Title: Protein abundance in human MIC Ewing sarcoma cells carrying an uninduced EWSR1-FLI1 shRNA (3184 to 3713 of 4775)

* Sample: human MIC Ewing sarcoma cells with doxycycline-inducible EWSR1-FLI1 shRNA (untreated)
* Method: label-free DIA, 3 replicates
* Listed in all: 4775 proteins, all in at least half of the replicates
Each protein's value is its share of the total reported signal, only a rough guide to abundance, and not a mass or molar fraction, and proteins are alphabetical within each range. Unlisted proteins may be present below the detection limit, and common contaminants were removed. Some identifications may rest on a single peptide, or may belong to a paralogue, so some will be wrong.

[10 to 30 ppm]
Angio-associated migratory cell protein (AAMP); Iron-sulfur clusters transporter ABCB7, mitochondrial (ABCB7); Lysophosphatidylserine lipase ABHD12 (ABHD12); Phosphatidylserine lipase ABHD16A (ABHD16A); BRISC complex subunit Abraxas 2 (ABRAXAS2); Acyl-coenzyme A thioesterase 8 (ACOT8); Medium-chain acyl-CoA ligase ACSF2, mitochondrial (ACSF2); Long-chain-fatty-acid--CoA ligase 4 (ACSL4); Acetyl-coenzyme A synthetase, cytoplasmic (ACSS2); Actin-like protein 6B (ACTL6B); Disintegrin and metalloproteinase domain-containing protein 10 (ADAM10); Arf-GAP with GTPase, ANK repeat and PH domain-containing protein 3 (AGAP3); 1-acyl-sn-glycerol-3-phosphate acyltransferase alpha (AGPAT1); 1-acyl-sn-glycerol-3-phosphate acyltransferase epsilon (AGPAT5); Agrin (AGRN); Adenylate kinase 4, mitochondrial (AK4); Adenylate kinase isoenzyme 6 (AK6); A-kinase anchor protein 1, mitochondrial (AKAP1); Aldehyde dehydrogenase X, mitochondrial (ALDH1B1); Succinate-semialdehyde dehydrogenase, mitochondrial (ALDH5A1); Dol-P-Man:Man(5)GlcNAc(2)-PP-Dol alpha-1,3-mannosyltransferase (ALG3); Dolichyl-phosphate beta-glucosyltransferase (ALG5); Dolichyl pyrophosphate Man9GlcNAc2 alpha-1,3-glucosyltransferase (ALG6); Alkaline phosphatase, tissue-nonspecific isozyme (ALPL); N-acetylglucosamine-6-phosphate deacetylase (AMDHD2); APC membrane recruitment protein 2 (AMER2).
AMP deaminase 3 (AMPD3); Anaphase-promoting complex subunit 4 (ANAPC4); Ankyrin repeat domain-containing protein 17 (ANKRD17); Anoctamin-6 (ANO6); AP-1 complex subunit sigma-1A (AP1S1); AP-3 complex subunit sigma-1 (AP3S1); Methylthioribulose-1-phosphate dehydratase (APIP); Serine/threonine-protein kinase A-Raf (ARAF); ADP-ribosylation factor 1 (ARF1); Brefeldin A-inhibited guanine nucleotide-exchange protein 1 (ARFGEF1); Brefeldin A-inhibited guanine nucleotide-exchange protein 2 (ARFGEF2); Arfaptin-1 (ARFIP1); Rho GTPase-activating protein 4 (ARHGAP4); AT-rich interactive domain-containing protein 2 (ARID2); Actin-related protein 2/3 complex subunit 1B (ARPC1B); Activating signal cointegrator 1 complex subunit 2 (ASCC2); Histone chaperone ASF1A (ASF1A); ATPase family AAA domain-containing protein 3B (ATAD3B); Activating transcription factor 7-interacting protein 1 (ATF7IP); Autophagy-related protein 9A (ATG9A); Plasma membrane calcium-transporting ATPase 1 (ATP2B1); ATP synthase F(0) complex subunit e, mitochondrial (ATP5ME); V-type proton ATPase 116 kDa subunit a 2 (ATP6V0A2); ATP synthase mitochondrial F1 complex assembly factor 1 (ATPAF1); Beta-2-microglobulin (B2M); BRISC and BRCA1-A complex member 1 (BABAM1).
BRISC and BRCA1-A complex member 2 (BABAM2); BAR/IMD domain-containing adapter protein 2 (BAIAP2); BolA-like protein 2 (BOLA2); Serine hydrolase BPHL (BPHL); Bactericidal permeability-increasing protein (BPI); Lys-63-specific deubiquitinase BRCC36 (BRCC3); Bromodomain-containing protein 1 (BRD1); Bromodomain-containing protein 3 (BRD3); 18S rRNA (guanine-N(7))-methyltransferase (BUD23); Protein Njmu-R1 (C17orf75); Splicing factor C9orf78 (C9orf78); CDK2-associated and cullin domain-containing protein 1 (CACUL1); Capping protein, Arp2/3 and myosin-I linker protein 2 (CARMIL2); Caveolin-2 (CAV2); Coiled-coil domain-containing protein 43 (CCDC43); Mitochondrial potassium channel (CCDC51); Protein Daple (CCDC88C); G1/S-specific cyclin-D1 (CCND1); Cyclin-L1 (CCNL1); Cyclin-T2 (CCNT2); Membrane cofactor protein (CD46); Translation initiation factor eIF2 assembly protein (CDC123); Cell division cycle protein 20 homolog (CDC20); Cell division cycle protein 23 homolog (CDC23); Borealin (CDCA8); CDP-diacylglycerol--inositol 3-phosphatidyltransferase (CDIPT).
Cyclin-dependent kinase 11B (CDK11B); Cyclin-dependent kinase 12 (CDK12); Cyclin-dependent kinase 7 (CDK7); Threonylcarbamoyladenosine tRNA methylthiotransferase (CDKAL1); Centromere protein H (CENPH); Centromere protein K (CENPK); Centrosomal protein of 97 kDa (CEP97); Choline/ethanolaminephosphotransferase 1 (CEPT1); Ceramide synthase 2 (CERS2); MICOS complex subunit MIC25 (CHCHD6); Chromodomain-helicase-DNA-binding protein 1 (CHD1); Chromodomain-helicase-DNA-binding protein 1-like (CHD1L); Charged multivesicular body protein 1b (CHMP1B); Charged multivesicular body protein 2a (CHMP2A); Charged multivesicular body protein 3 (CHMP3); Chondroitin sulfate synthase 2 (CHPF); Chromatin accessibility complex protein 1 (CHRAC1); Tetranectin (CLEC3B); Clathrin light chain B (CLTB); Clathrin heavy chain 2 (CLTCL1); Connector enhancer of kinase suppressor of ras 2 (CNKSR2); CCR4-NOT transcription complex subunit 11 (CNOT11); CCR4-NOT transcription complex subunit 7 (CNOT7); Contactin-associated protein 1 (CNTNAP1); Centriolin (CNTRL); Cordon-bleu protein-like 1 (COBLL1).
COMM domain-containing protein 3 (COMMD3); COMM domain-containing protein 7 (COMMD7); COMM domain-containing protein 8 (COMMD8); COMM domain-containing protein 9 (COMMD9); 2-methoxy-6-polyprenyl-1,4-benzoquinol methylase, mitochondrial (COQ5); Ubiquinone biosynthesis protein COQ9, mitochondrial (COQ9); Cytochrome c oxidase subunit 5A, mitochondrial (COX5A); Cytochrome c oxidase subunit 7A2-like, mitochondrial (COX7A2L); Copine-8 (CPNE8); Carboxypeptidase Q (CPQ); Protein cereblon (CRBN); Cyclic AMP-responsive element-binding protein 1 (CREB1); Cysteine and glycine-rich protein 3 (CSRP3); Cystatin-B (CSTB); Cleavage stimulation factor subunit 2 tau variant (CSTF2T); Homeobox protein cut-like 1 (CUX1); Spliceosome-associated protein CWC15 homolog (CWC15); CXXC motif containing zinc binding protein (CZIB); Diacylglycerol lipase-beta (DAGLB); Death domain-associated protein 6 (DAXX); Discoidin domain-containing receptor 2 (DDR2); Probable ATP-dependent RNA helicase DDX28 (DDX28); Probable ATP-dependent RNA helicase DDX41 (DDX41); Probable ATP-dependent RNA helicase DDX49 (DDX49); 2-oxoadipate dehydrogenase complex component E1 (DHTKD1); Disks large homolog 3 (DLG3).
Disks large-associated protein 4 (DLGAP4); Distal membrane-arm assembly complex protein 1 (DMAC1); DNA methyltransferase 1-associated protein 1 (DMAP1); Scavenger receptor cysteine-rich domain-containing protein DMBT1 (DMBT1); Dynein axonemal heavy chain 9 (DNAH9); DnaJ homolog subfamily B member 6 (DNAJB6); Mitochondrial import inner membrane translocase subunit TIM14 (DNAJC19); DnaJ homolog subfamily C member 5 (DNAJC5); Dynamin-binding protein (DNMBP); Protein DPCD (DPCD); Diphthine methyl ester synthase (DPH5); Protein C-mannosyl-transferase DPY19L3 (DPY19L3); Protein dpy-30 homolog (DPY30); Dual oxidase 1 (DUOX1); Dynein light chain Tctex-type 1 (DYNLT1); Dynein light chain Tctex-type 3 (DYNLT3); 3-beta-hydroxysteroid-Delta(8),Delta(7)-isomerase (EBP); Eukaryotic translation initiation factor 4E type 2 (EIF4E2); Engulfment and cell motility protein 1 (ELMO1); Elongin-A (ELOA); Very long chain fatty acid elongase 5 (ELOVL5); Transcription and mRNA export factor ENY2 (ENY2); Mammalian ependymin-related protein 1 (EPDR1); Ephrin type-B receptor 4 (EPHB4); Epsin-1 (EPN1); Epidermal growth factor receptor substrate 15 (EPS15).
Exocyst complex component 8 (EXOC8); Histone-lysine N-methyltransferase EZH2 (EZH2); Coagulation factor IX (F9); Acyl-CoA (8-3)-desaturase (FADS1); Oxaloacetate tautomerase FAHD1, mitochondrial (FAHD1); Protein FAM76A (FAM76A); Fanconi anemia group D2 protein (FANCD2); Fibulin-1 (FBLN1); Acidic fibroblast growth factor intracellular-binding protein (FIBP); Leucine-rich repeat transmembrane protein FLRT2 (FLRT2); Leucine-rich repeat transmembrane protein FLRT3 (FLRT3); FLYWCH family member 2 (FLYWCH2); Fructosamine-3-kinase (FN3K); Ketosamine-3-kinase (FN3KRP); Formin-binding protein 4 (FNBP4); Forkhead box protein P1 (FOXP1); tRNA (cytidine(32)/guanosine(34)-2'-O)-methyltransferase (FTSJ1); Tissue alpha-L-fucosidase (FUCA1); Large ribosomal subunit protein mL64 (GADD45GIP1); N-acetylgalactosaminyltransferase 7 (GALNT7); Transcriptional repressor p66-alpha (GATAD2A); Grancalcin (GCA); Glutamate--cysteine ligase catalytic subunit (GCLC); Ribosome-releasing factor 2, mitochondrial (GFM2); ADP-ribosylation factor-binding protein GGA1 (GGA1); Growth hormone-inducible transmembrane protein (GHITM).
Glucose-induced degradation protein 8 homolog (GID8); DNA replication complex GINS protein SLD5 (GINS4); PDZ domain-containing protein GIPC1 (GIPC1); Golgi-associated plant pathogenesis-related protein 1 (GLIPR2); Guanine nucleotide-binding protein G(q) subunit alpha (GNAQ); Nucleolar GTP-binding protein 2 (GNL2); Golgi phosphoprotein 3 (GOLPH3); Vesicle transport protein GOT1B (GOLT1B); Glypican-4 (GPC4); Glycerol-3-phosphate dehydrogenase 1-like protein (GPD1L); General transcription factor IIE subunit 1 (GTF2E1); Transcription initiation factor IIE subunit beta (GTF2E2); Glycogenin-2 (GYG2); Protein deacetylase HDAC6 (HDAC6); HEAT repeat-containing protein 3 (HEATR3); Hypoxia-inducible factor 1-alpha inhibitor (HIF1AN); HLA class I histocompatibility antigen, alpha chain G (HLA-G); Homeobox-containing protein 1 (HMBOX1); High mobility group protein 20A (HMG20A); Hydroxymethylglutaryl-CoA lyase, mitochondrial (HMGCL); Hyaluronan mediated motility receptor (HMMR); Histone PARylation factor 1 (HPF1); Estradiol 17-beta-dehydrogenase 11 (HSD17B11); Heat shock factor protein 1 (HSF1); Intercellular adhesion molecule 1 (ICAM1); Immediate early response 3-interacting protein 1 (IER3IP1).
Immunoglobulin-binding protein 1 (IGBP1); Immunoglobulin superfamily member 3 (IGSF3); Interleukin-1 receptor accessory protein (IL1RAP); Inner centromere protein (INCENP); Phosphatidylinositol 3,4,5-trisphosphate 5-phosphatase 1 (INPP5D); Integrator complex subunit 4 (INTS4); Ras GTPase-activating-like protein IQGAP3 (IQGAP3); Interferon regulatory factor 6 (IRF6); Isochorismatase domain-containing protein 2 (ISOC2); Pre-mRNA-splicing factor ISY1 homolog (ISY1); E3 ubiquitin-protein ligase Itchy homolog (ITCH); Integrin beta-8 (ITGB8); Inositol 1,4,5-trisphosphate-gated calcium channel ITPR1 (ITPR1); Isovaleryl-CoA dehydrogenase, mitochondrial (IVD); Protein jagunal homolog 1 (JAGN1); Kelch repeat and BTB domain-containing protein 11 (KBTBD11); Kinesin-like protein KIF21A (KIF21A); KICSTOR complex protein kaptin (KPTN); EKC/KEOPS complex subunit LAGE3 (LAGE3); Ragulator complex protein LAMTOR1 (LAMTOR1); La-related protein 4 (LARP4); La-related protein 4B (LARP4B); Lipid droplet-associated hydrolase (LDAH); Leucyl-cystinyl aminopeptidase (LNPEP); Lysophospholipid acyltransferase 5 (LPCAT3); Leucine zipper protein 1 (LUZP1).
Lysophospholipase-like protein 1 (LYPLAL1); Dual specificity mitogen-activated protein kinase kinase 4 (MAP2K4); Mitogen-activated protein kinase kinase kinase 7 (MAP3K7); Mitogen-activated protein kinase 9 (MAPK9); MAP kinase-activated protein kinase 2 (MAPKAPK2); Muscleblind-like protein 1 (MBNL1); Malonyl-CoA-acyl carrier protein transacylase, mitochondrial (MCAT); Midkine (MDK); Methyl-CpG-binding protein 2 (MECP2); Mediator of RNA polymerase II transcription subunit 1 (MED1); Mediator of RNA polymerase II transcription subunit 24 (MED24); Menin (MEN1); eEF1A lysine and N-terminal methyltransferase (METTL13); RNA-binding protein MEX3A (MEX3A); Microfibrillar-associated protein 1 (MFAP1); Microsomal glutathione S-transferase 1 (MGST1); [F-actin]-monooxygenase MICAL3 (MICAL3); Migration and invasion enhancer 1 (MIEN1); Mitochondrial intermediate peptidase (MIPEP); Macrophage-expressed gene 1 protein (MPEG1); rRNA methyltransferase 3, mitochondrial (MRM3); Large ribosomal subunit protein uL16m (MRPL16); Large ribosomal subunit protein bL17m (MRPL17); Large ribosomal subunit protein bL20m (MRPL20); Large ribosomal subunit protein bL28m (MRPL28); Large ribosomal subunit protein mL41 (MRPL41).
Large ribosomal subunit protein mL43 (MRPL43); Large ribosomal subunit protein uL29m (MRPL47); Large ribosomal subunit protein mL48 (MRPL48); Large ribosomal subunit protein mL55 (MRPL55); Small ribosomal subunit protein uS10m (MRPS10); Small ribosomal subunit protein uS11m (MRPS11); Small ribosomal subunit protein uS14m (MRPS14); Small ribosomal subunit protein uS17m (MRPS17); Small ribosomal subunit protein bS21m (MRPS21); Small ribosomal subunit protein mS25 (MRPS25); Small ribosomal subunit protein bS1m (MRPS28); Large ribosomal subunit protein mL65 (MRPS30); Small ribosomal subunit protein mS35 (MRPS35); Small ribosomal subunit protein bS6m (MRPS6); Mitochondrial fission process protein 1 (MTFP1); Myotubularin-related protein 9 (MTMR9); Myotrophin (MTPN); Metaxin-3 (MTX3); Matrix-remodeling-associated protein 7 (MXRA7); Myeloid differentiation primary response protein MyD88 (MYD88); N-alpha-acetyltransferase 30 (NAA30); N-alpha-acetyltransferase 35, NatC auxiliary subunit (NAA35); NGFI-A-binding protein 2 (NAB2); Nucleus accumbens-associated protein 1 (NACC1); Alpha-N-acetylgalactosaminidase (NAGA); Baculoviral IAP repeat-containing protein 1 (NAIP).
Asparaginyl-tRNA synthetase (NARS2); Nck-associated protein 1-like (NCKAP1L); Neuronal calcium sensor 1 (NCS1); Acyl carrier protein, mitochondrial (NDUFAB1); NADH dehydrogenase [ubiquinone] 1 alpha subcomplex assembly factor 3 (NDUFAF3); NADH dehydrogenase [ubiquinone] 1 alpha subcomplex assembly factor 4 (NDUFAF4); Nectin-2 (NECTIN2); Serine/threonine-protein kinase Nek10 (NEK10); Serine/threonine-protein kinase Nek7 (NEK7); Neogenin (NEO1); Nuclear transcription factor Y subunit alpha (NFYA); Nuclear transcription factor Y subunit gamma (NFYC); Na(+)/H(+) exchange regulatory cofactor NHE-RF1 (NHERF1); Protein Niban 1 (NIBAN1); NmrA-like family domain-containing protein 1 (NMRAL1); U3 small nucleolar RNA-associated protein NOL7 (NOL7); BOS complex subunit NOMO2 (NOMO2); Nucleolar protein 16 (NOP16); Ribosome biogenesis protein NOP53 (NOP53); Nucleolar protein 9 (NOP9); Neuroplastin (NPTN); COUP transcription factor 2 (NR2F2); Neuronal cell adhesion molecule (NRCAM); Nuclear respiratory factor 1 (NRF1); 5'-nucleotidase domain-containing protein 1 (NT5DC1); Cytosolic Fe-S cluster assembly factor NUBP2 (NUBP2).
NudC domain-containing protein 2 (NUDCD2); Diphosphoinositol polyphosphate phosphohydrolase 2 (NUDT4); Protein numb homolog (NUMB); Inositol polyphosphate 5-phosphatase OCRL (OCRL); Protein odr-4 homolog (ODR4); Prolyl 3-hydroxylase OGFOD1 (OGFOD1); Origin recognition complex subunit 5 (ORC5); Mitochondrial inner membrane protein OXA1L (OXA1L); 3-oxoacyl-[acyl-carrier-protein] synthase, mitochondrial (OXSM); Phosphofurin acidic cluster sorting protein 1 (PACS1); p21-activated protein kinase-interacting protein 1 (PAK1IP1); Partner and localizer of BRCA2 (PALB2); Alpha-parvin (PARVA); Protein PAXX (PAXX); Pre-B-cell leukemia transcription factor 3 (PBX3); Pterin-4-alpha-carbinolamine dehydratase (PCBD1); Myomegalin (PDE4DIP); Retinal rod rhodopsin-sensitive cGMP 3',5'-cyclic phosphodiesterase subunit delta (PDE6D); [Pyruvate dehydrogenase (acetyl-transferring)] kinase isozyme 4, mitochondrial (PDK4); PDZ and LIM domain protein 5 (PDLIM5); PDZ and LIM domain protein 7 (PDLIM7); Peflin (PEF1); Prefoldin subunit 5 (PFDN5); 6-phosphofructo-2-kinase/fructose-2,6-bisphosphatase 3 (PFKFB3); Glucose 1,6-bisphosphate synthase (PGM2L1); Phosphatase and actin regulator 4 (PHACTR4).
Phosphatidylinositol 4-kinase type 2-alpha (PI4K2A); GPI-anchor transamidase (PIGK); GPI-anchor transamidase component PIGS (PIGS); PIH1 domain-containing protein 1 (PIH1D1); Phosphatidylinositol 4,5-bisphosphate 3-kinase catalytic subunit delta isoform (PIK3CD); Serine/threonine-protein kinase N1 (PKN1); 1-phosphatidylinositol 4,5-bisphosphate phosphodiesterase eta-1 (PLCH1); Plastin-1 (PLS1); Protein PML (PML); Phosphomannomutase 2 (PMM2); Arginine/serine-rich protein PNISR (PNISR); Patatin-like phospholipase domain-containing protein 6 (PNPLA6); DNA-directed RNA polymerase I subunit RPA49 (POLR1E); DNA-directed RNA polymerase I subunit RPA43 (POLR1F); Ribonuclease P protein subunit p20 (POP7); Protoporphyrinogen oxidase (PPOX); Serine/threonine-protein phosphatase 2A catalytic subunit beta isoform (PPP2CB); Serine/threonine-protein phosphatase 2A 65 kDa regulatory subunit A beta isoform (PPP2R1B); Salivary acidic proline-rich phosphoprotein 1/2 (PRH1); Protein kinase C alpha type (PRKCA); Protein kinase C delta type (PRKCD); Major prion protein (PRNP); Exopolyphosphatase PRUNE1 (PRUNE1); Protein prune homolog 2 (PRUNE2); Polypyrimidine tract-binding protein 3 (PTBP3); Prostaglandin reductase 2 (PTGR2).
Receptor-type tyrosine-protein phosphatase beta (PTPRB); Pseudouridine-5'-phosphatase (PUDP); Pyrroline-5-carboxylate reductase 2 (PYCR2); Sulfhydryl oxidase 1 (QSOX1); Rab11 family-interacting protein 1 (RAB11FIP1); Ras-related protein Rab-2B (RAB2B); Ras-related protein Rab-8B (RAB8B); Rab-like protein 3 (RABL3); RAF proto-oncogene serine/threonine-protein kinase (RAF1); RNA-binding protein 45 (RBM45); RNA binding motif protein, X-linked-like-1 (RBMXL1); Retinol-binding protein 1 (RBP1); Recombining binding protein suppressor of hairless (RBPJ); N-acylglucosamine 2-epimerase (RENBP); MHC class II regulatory factor RFX1 (RFX1); Rho-related GTP-binding protein RhoC (RHOC); 2-iminobutanoate/2-iminopropanoate deaminase (RIDA); Regulator of microtubule dynamics protein 1 (RMDN1); Regulator of microtubule dynamics protein 3 (RMDN3); E3 ubiquitin-protein ligase RNF123 (RNF123); Rho-associated protein kinase 1 (ROCK1); Reactive oxygen species modulator 1 (ROMO1); Retinoid isomerohydrolase (RPE65); Ribose-5-phosphate isomerase (RPIA); Active regulator of SIRT1 (RPS19BP1); Ribosomal protein eS27-like (RPS27L).
Small ribosomal subunit protein eS4, Y isoform 1 (RPS4Y1); Ribosomal protein S6 kinase alpha-1 (RPS6KA1); Ribosomal protein S6 kinase beta-1 (RPS6KB1); RRP15-like protein (RRP15); Ribosomal RNA-processing protein 7 homolog A (RRP7A); Probable ribosome biogenesis protein RLP24 (RSL24D1); RWD domain-containing protein 4 (RWDD4); Protein S100-A13 (S100A13); Myotubularin-related protein 5 (SBF1); Protein SCAF11 (SCAF11); Selenocysteine lyase (SCLY); Sodium channel protein type 7 subunit alpha (SCN7A); Splicing regulator SDE2 (SDE2); Translocation protein SEC62 (SEC62); Septin-8 (SEPTIN8); Serine incorporator 1 (SERINC1); Plasminogen activator inhibitor 2 (SERPINB2); Plasminogen activator inhibitor 1 (SERPINE1); Sideroflexin-3 (SFXN3); SH3 domain-binding protein 1 (SH3BP1); SH3 and PX domain-containing protein 2B (SH3PXD2B); Leucine-rich repeat protein SHOC-2 (SHOC2); Tyrosine-protein phosphatase non-receptor type substrate 1 (SIRPA); NAD-dependent protein deacetylase sirtuin-1 (SIRT1); Peroxisomal membrane protein PMP34 (SLC25A17); Mitochondrial 2-oxodicarboxylate carrier (SLC25A21).
Solute carrier family 2, facilitated glucose transporter member 1 (SLC2A1); Stromal membrane-associated protein 2 (SMAP2); SWI/SNF-related matrix-associated actin-dependent regulator of chromatin subfamily A containing DEAD/H box 1 (SMARCAD1); SWI/SNF-related matrix-associated actin-dependent regulator of chromatin subfamily D member 3 (SMARCD3); Structural maintenance of chromosomes protein 6 (SMC6); Serine/threonine-protein kinase SMG1 (SMG1); Histone-lysine N-methyltransferase SMYD3 (SMYD3); U4/U6.U5 small nuclear ribonucleoprotein 27 kDa protein (SNRNP27); Sorting nexin-8 (SNX8); Superoxide dismutase [Mn], mitochondrial (SOD2); Spindlin-1 (SPIN1); Protein spinster homolog 1 (SPNS1); 28S rRNA (uridine-N(3))-methyltransferase (SPOUT1); Secreted phosphoprotein 24 (SPP2); SPRY domain-containing protein 4 (SPRYD4); SLIT-ROBO Rho GTPase-activating protein 2 (SRGAP2); Signal recognition particle 9 kDa protein (SRP9); SRSF protein kinase 2 (SRPK2); Signal recognition particle receptor subunit alpha (SRPRA); Signal transducer and activator of transcription 2 (STAT2); Serine/threonine-protein kinase 24 (STK24); Syntaxin-4 (STX4); Small ubiquitin-related modifier 2 (SUMO2); Synaptoporin (SYNPR); Synergin gamma (SYNRG); Synaptotagmin-1 (SYT1).
Transforming acidic coiled-coil-containing protein 3 (TACC3); TATA box-binding protein-associated factor RNA polymerase I subunit A (TAF1A); Transcription initiation factor TFIID subunit 5 (TAF5); Threonine--tRNA ligase, mitochondrial (TARS2); Threonine--tRNA ligase 2, cytoplasmic (TARS3); TBC1 domain family member 23 (TBC1D23); TBC1 domain family member 24 (TBC1D24); TBC1 domain family member 4 (TBC1D4); TBC1 domain family member 8B (TBC1D8B); Tektin-5 (TEKT5); Testis-expressed protein 264 (TEX264); Trans-Golgi network integral membrane protein 2 (TGOLN2); Protein THEM6 (THEM6); THO complex subunit 7 (THOC7); tRNA (guanine(6)-N(2))-methyltransferase THUMP3 (THUMPD3); Fructose-2,6-bisphosphatase TIGAR (TIGAR); Complex I assembly factor TIMMDC1, mitochondrial (TIMMDC1); Transmembrane protein 11, mitochondrial (TMEM11); Transmembrane protein 192 (TMEM192); Transmembrane protein 209 (TMEM209); Transmembrane protein 245 (TMEM245); Transmembrane protein 87A (TMEM87A); Proton-transporting V-type ATPase complex assembly regulator TMEM9 (TMEM9); Protein O-mannosyl-transferase TMTC3 (TMTC3); Thioredoxin-related transmembrane protein 4 (TMX4); Mitochondrial import receptor subunit TOM7 homolog (TOMM7).
Trophoblast glycoprotein (TPBG); EKC/KEOPS complex subunit TPRKB (TPRKB); Translocating chain-associated membrane protein 1 (TRAM1); Trafficking protein particle complex subunit 4 (TRAPPC4); Tripartite motif-containing protein 2 (TRIM2); E3 ubiquitin-protein ligase TRIM23 (TRIM23); Transcription intermediary factor 1-alpha (TRIM24); E3 ubiquitin-protein ligase TRIM65 (TRIM65); Cdc42-interacting protein 4 (TRIP10); Telomerase RNA component interacting RNase (TRIR); tRNA (adenine(58)-N(1))-methyltransferase catalytic subunit TRMT61A (TRMT61A); Tetratricopeptide repeat protein 33 (TTC33); TELO2-interacting protein 1 homolog (TTI1); Dual specificity protein kinase TTK (TTK); Terminal uridylyltransferase 4 (TUT4); Gamma-taxilin (TXLNG); Thioredoxin domain-containing protein 12 (TXNDC12); Thioredoxin domain-containing protein 9 (TXNDC9); UDP-N-acetylhexosamine pyrophosphorylase-like protein 1 (UAP1L1); Ubiquitin-ribosomal protein eL40 fusion protein (UBA52); Ubiquitin-associated protein 2 (UBAP2); Ubiquitin-conjugating enzyme E2 D3 (UBE2D3); Ubiquitin-conjugating enzyme E2 G1 (UBE2G1); Ubiquitin-conjugating enzyme E2 H (UBE2H); Ubiquitin-conjugating enzyme E2 J1 (UBE2J1); Ubiquitin-like protein 5 (UBL5).
Ubiquilin-1 (UBQLN1); Ubiquilin-4 (UBQLN4); Uridine-cytidine kinase 2 (UCK2); BRCA1-A complex subunit RAP80 (UIMC1); Regulator of nonsense transcripts 3B (UPF3B); Ubiquitin carboxyl-terminal hydrolase 34 (USP34); U3 small nucleolar RNA-associated protein 25 homolog (UTP25); Vesicle-associated membrane protein 2 (VAMP2); Vesicle-associated membrane protein 7 (VAMP7); Vasorin (VASN); Deubiquitinating protein VCPIP1 (VCPIP1); Spermatogenesis-defective protein 39 homolog (VIPAS39); Vitamin K epoxide reductase complex subunit 1 (VKORC1); Vitamin K epoxide reductase complex subunit 1-like protein 1 (VKORC1L1); Vacuole membrane protein 1 (VMP1); Vacuolar protein sorting-associated protein 33B (VPS33B); Syndetin (VPS50); WW domain-containing adapter protein with coiled-coil (WAC); Actin-binding protein WASF1 (WASF1); Actin-binding protein WASF2 (WASF2); WW domain-binding protein 2 (WBP2); WD repeat- and FYVE domain-containing protein 4 (WDFY4); WD repeat-containing protein 81 (WDR81); Serine/threonine-protein kinase WNK1 (WNK1); ATPase WRNIP1 (WRNIP1); Xaa-Pro aminopeptidase 3 (XPNPEP3).
Protein YIPF6 (YIPF6); Splicing factor YJU2 (YJU2); Zinc finger CCCH domain-containing protein 13 (ZC3H13); Zinc finger CCHC domain-containing protein 8 (ZCCHC8); Zinc finger C3H1 domain-containing protein (ZFC3H1); Pancreatic adenocarcinoma up-regulated factor (ZG16B); Zinc finger CCCH-type with G patch domain-containing protein (ZGPAT); Zinc finger MIZ domain-containing protein 1 (ZMIZ1); Zinc finger protein 385A (ZNF385A); E3 ubiquitin-protein ligase ZNF598 (ZNF598).